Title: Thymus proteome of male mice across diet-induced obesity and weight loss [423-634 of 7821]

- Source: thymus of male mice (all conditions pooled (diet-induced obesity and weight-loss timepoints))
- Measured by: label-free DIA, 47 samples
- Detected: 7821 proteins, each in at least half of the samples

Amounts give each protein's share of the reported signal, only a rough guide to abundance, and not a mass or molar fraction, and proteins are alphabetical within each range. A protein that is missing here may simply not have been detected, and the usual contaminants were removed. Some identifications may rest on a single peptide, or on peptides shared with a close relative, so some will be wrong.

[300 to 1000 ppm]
Costars family protein ABRACL (Abracl); Alpha-actinin-1 (Actn1); Annexin A1 (Anxa1); Rho GDP-dissociation inhibitor 2 (Arhgdib); Actin-related protein 2/3 complex subunit 3 (Arpc3); ATP synthase F(0) complex subunit j, mitochondrial (Atp5mj); ATP synthase peripheral stalk subunit d, mitochondrial (Atp5pd); Tyrosine-protein kinase BAZ1B (Baz1b); Mitotic checkpoint protein BUB3 (Bub3); Carbonic anhydrase 2 (Ca2); T-complex protein 1 subunit beta (Cct2); T-complex protein 1 subunit epsilon (Cct5); T-complex protein 1 subunit eta (Cct7); Carboxylesterase 1D (Ces1d); Collagen alpha-2(VI) chain (Col6a2); Exportin-2 (Cse1l); Cytochrome b5 (Cyb5a); Protein DDI1 homolog 2 (Ddi2); Protein DEK (Dek); Developmentally-regulated GTP-binding protein 1 (Drg1); RNA-binding protein EWS (Ewsr1); Ezrin (Ezr); Fibrillin-1 (Fbn1); Filamin-B (Flnb); Glucose-6-phosphate isomerase (Gpi); Heterogeneous nuclear ribonucleoprotein D0 (Hnrnpd); KH domain-containing, RNA-binding, signal transduction-associated protein 1 (Khdrbs1); LIM and SH3 domain protein 1 (Lasp1); Mast cell protease 4 (Mcpt4).
Na(+)/H(+) exchange regulatory cofactor NHE-RF1 (Nherf1); Prohibitin 1 (Phb1); Serine/threonine-protein phosphatase PP1-alpha catalytic subunit (Ppp1ca); Serine/threonine-protein phosphatase 2A catalytic subunit alpha isoform (Ppp2ca); Ras-related protein Rab-5C (Rab5c); Large ribosomal subunit protein eL33 (Rpl35a); Septin-9 (Septin9); Signal transducer and activator of transcription 1 (Stat1); Tubulin beta-2A chain (Tubb2a); Cytochrome b-c1 complex subunit 7 (Uqcrb); Valine--tRNA ligase (Vars1); Non-selective voltage-gated ion channel VDAC3 (Vdac3).

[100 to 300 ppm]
Short-chain specific acyl-CoA dehydrogenase, mitochondrial (Acads); Actin-like protein 6A (Actl6a); Actin-related protein 2 (Actr2); Alcohol dehydrogenase class-3 (Adh5); Adenylate kinase 2, mitochondrial (Ak2); Aldo-keto reductase family 1 member A1 (Akr1a1); Methylmalonate-semialdehyde/malonate-semialdehyde dehydrogenase [acylating], mitochondrial (Aldh6a1); Acidic leucine-rich nuclear phosphoprotein 32 family member B (Anp32b); AP-2 complex subunit alpha-2 (Ap2a2); DNA repair nuclease/redox regulator APEX1 (Apex1); ADP-ribosylation factor 4 (Arf4); Rho guanine nucleotide exchange factor 1 (Arhgef1); Histone-lysine N-methyltransferase ASH1L (Ash1l); Sodium/potassium-transporting ATPase subunit beta-3 (Atp1b3); ATP synthase peripheral stalk subunit F6, mitochondrial (Atp5pf); Beta-2-microglobulin (B2m); Bleomycin hydrolase (Blmh); Cullin-associated NEDD8-dissociated protein 1 (Cand1); Carbonyl reductase [NADPH] 2 (Cbr2); Chromodomain-helicase-DNA-binding protein 4 (Chd4); UMP-CMP kinase (Cmpk1).
Cytosolic non-specific dipeptidase (Cndp2); Coatomer subunit beta' (Copb2); Cytochrome c oxidase subunit 6C (Cox6c); Cysteine-rich protein 1 (Crip1); Dihydropyrimidinase-related protein 1 (Crmp1); NADH-cytochrome b5 reductase 3 (Cyb5r3); Cytochrome c1, heme protein, mitochondrial (Cyc1); CYFIP-related Rac1 interactor B (Cyrib); Probable ATP-dependent RNA helicase DDX17 (Ddx17); Nucleolar RNA helicase 2 (Ddx21); ATP-dependent RNA helicase DDX39A (Ddx39a); ATP-dependent RNA helicase DHX15 (Dhx15); Dihydrolipoyllysine-residue acetyltransferase component of pyruvate dehydrogenase complex, mitochondrial (Dlat); Dihydrolipoyl dehydrogenase, mitochondrial (Dld); Dihydrolipoyllysine-residue succinyltransferase component of 2-oxoglutarate dehydrogenase complex, mitochondrial (Dlst); Dynamin-2 (Dnm2); DNA (cytosine-5)-methyltransferase 1 (Dnmt1); Elongation factor 1-beta (Eef1b); Eukaryotic translation initiation factor 2 subunit 1 (Eif2s1); Eukaryotic translation initiation factor 3 subunit B (Eif3b); Eukaryotic translation initiation factor 3 subunit C (Eif3c).
Eukaryotic translation initiation factor 3 subunit E (Eif3e); Eukaryotic initiation factor 4A-III (Eif4a3); Eukaryotic translation initiation factor 4H (Eif4h); ELAV-like protein 1 (Elavl1); Enhancer of rudimentary homolog (Erh); Flap endonuclease 1 (Fen1); Fermitin family homolog 3 (Fermt3); Fibrinogen alpha chain (Fga); Fibrinogen gamma chain (Fgg); Fumarate hydratase, mitochondrial (Fh); Peptidyl-prolyl cis-trans isomerase FKBP4 (Fkbp4); Ferritin heavy chain (Fth1); Glucose-6-phosphate 1-dehydrogenase X (G6pdx); Neutral alpha-glucosidase AB (Ganab); Glutamine amidotransferase-like class 1 domain-containing protein 3, mitochondrial (Gatd3); Gem-associated protein 5 (Gemin5); Glutamate dehydrogenase 1, mitochondrial (Glud1); Glutamine synthetase (Glul); Guanine nucleotide-binding protein G(i) subunit alpha-2 (Gnai2); Aspartate aminotransferase, cytoplasmic (Got1); Glycerol-3-phosphate dehydrogenase, mitochondrial (Gpd2).
Glutathione peroxidase 3 (Gpx3); Glutathione S-transferase Mu 1 (Gstm1); Glutathione S-transferase omega-1 (Gsto1); H-2 class I histocompatibility antigen, D-B alpha chain (H2-D1); Host cell factor 1 (Hcfc1); Hematopoietic lineage cell-specific protein (Hcls1); Hepatoma-derived growth factor (Hdgf); Protein HEATR9 (Heatr9); 3-hydroxyisobutyrate dehydrogenase, mitochondrial (Hibadh); Hypoxia up-regulated protein 1 (Hyou1); Immunoglobulin heavy constant gamma 2B (Ighg2b); Pro-interleukin-16 (Il16); Inosine-5'-monophosphate dehydrogenase 2 (Impdh2); Ras GTPase-activating-like protein IQGAP2 (Iqgap2); Ubiquitin-like protein ISG15 (Isg15); Keratin, type II cytoskeletal 7 (Krt7); Galectin-9 (Lgals9); Leucine-rich repeat-containing protein 59 (Lrrc59); Putative RNA-binding protein Luc7-like 2 (Luc7l2); Protein mago nashi homolog (Magoh); Matrin-3 (Matr3).
DNA replication licensing factor MCM2 (Mcm2); DNA replication licensing factor MCM3 (Mcm3); DNA replication licensing factor MCM4 (Mcm4); DNA replication licensing factor MCM5 (Mcm5); DNA replication licensing factor MCM7 (Mcm7); NADP-dependent malic enzyme (Me1); Proliferation marker protein Ki-67 (Mki67); DNA mismatch repair protein Msh6 (Msh6); Metastasis-associated protein MTA2 (Mta2); ATP synthase F(0) complex subunit a (Mtatp6); C-1-tetrahydrofolate synthase, cytoplasmic (Mthfd1); Myb-binding protein 1A (Mybbp1a); N-acetylneuraminate-9-phosphate synthase (Nans); Nucleosome assembly protein 1-like 1 (Nap1l1); Nucleosome assembly protein 1-like 4 (Nap1l4); Nuclear autoantigenic sperm protein (Nasp); NADH dehydrogenase [ubiquinone] 1 alpha subcomplex subunit 10, mitochondrial (Ndufa10); Nucleolar protein 56 (Nop56); Pyruvate carboxylase, mitochondrial (Pc); Programmed cell death protein 4 (Pdcd4); PDZ and LIM domain protein 1 (Pdlim1).
Phosphoglucomutase-1 (Pgm1); Perilipin-1 (Plin1); DNA polymerase alpha catalytic subunit (Pola1); Inorganic pyrophosphatase (Ppa1); cAMP-dependent protein kinase type I-alpha regulatory subunit (Prkar1a); Glucosidase 2 subunit beta (Prkcsh); Protein arginine N-methyltransferase 1 (Prmt1); Ribose-phosphate pyrophosphokinase 1 (Prps1); Phosphoserine aminotransferase (Psat1); Proteasome subunit beta type-1 (Psmb1); Proteasome subunit beta type-10 (Psmb10); Proteasome subunit beta type-3 (Psmb3); Proteasome subunit beta type-6 (Psmb6); 26S proteasome regulatory subunit 6A (Psmc3); 26S proteasome regulatory subunit 8 (Psmc5); Proteasome activator complex subunit 2 (Psme2); Serine/threonine-protein phosphatase 2A activator (Ptpa); Pregnancy zone protein (Pzp); Ras-related protein Rab-2A (Rab2a); Ras-related protein Rab-7a (Rab7a); Large ribosomal subunit protein eL29 (Rpl29).
Large ribosomal subunit protein eL34 (Rpl34); Large ribosomal subunit protein eL36 (Rpl36); Dolichyl-diphosphooligosaccharide--protein glycosyltransferase subunit 1 (Rpn1); Small ribosomal subunit protein eS21 (Rps21); Small ribosomal subunit protein eS24 (Rps24); Small ribosomal subunit protein eS26 (Rps26); Reticulon-4 (Rtn4); Protein S100-A13 (S100a13); Protein S100-A6 (S100a6); Small COPII coat GTPase SAR1B (Sar1b); Septin-6 (Septin6); Alpha-1-antitrypsin 1-1 (Serpina1a); Serine protease inhibitor A3K (Serpina3k); Leukocyte elastase inhibitor A (Serpinb1a); Splicing factor 3B subunit 1 (Sf3b1); 14-3-3 protein sigma (Sfn); SH2 domain-containing protein 1A (Sh2d1a); Serine hydroxymethyltransferase, mitochondrial (Shmt2); Mitochondrial 2-oxoglutarate/malate carrier protein (Slc25a11); SWI/SNF-related matrix-associated actin-dependent regulator of chromatin subfamily A member 5 (Smarca5); U2 small nuclear ribonucleoprotein A' (Snrpa1).
Small nuclear ribonucleoprotein Sm D1 (Snrpd1); Small nuclear ribonucleoprotein E (Snrpe); Spectrin alpha chain, non-erythrocytic 1 (Sptan1); Spectrin beta chain, non-erythrocytic 1 (Sptbn1); Sorcin (Sri); Succinate--CoA ligase [ADP/GDP-forming] subunit alpha, mitochondrial (Suclg1); FACT complex subunit SPT16 (Supt16h); Transcription factor 7 (Tcf7); Protein-glutamine gamma-glutamyltransferase 2 (Tgm2); Thyroid hormone receptor-associated protein 3 (Thrap3); Transmembrane emp24 domain-containing protein 9 (Tmed9); Triple functional domain protein (Trio); Tubulin alpha-4A chain (Tuba4a); Tubulin beta-6 chain (Tubb6); Thioredoxin (Txn); Thioredoxin-like protein 1 (Txnl1); Splicing factor U2AF 35 kDa subunit (U2af1); Ubiquitin-conjugating enzyme E2 D2 (Ube2d2); Ubiquitin-conjugating enzyme E2 L3 (Ube2l3); Cytochrome b-c1 complex subunit 1, mitochondrial (Uqcrc1); Ubiquitin carboxyl-terminal hydrolase 14 (Usp14).
Synaptic vesicle membrane protein VAT-1 homolog (Vat1); von Willebrand factor A domain-containing protein 5A (Vwa5a); Exportin-1 (Xpo1).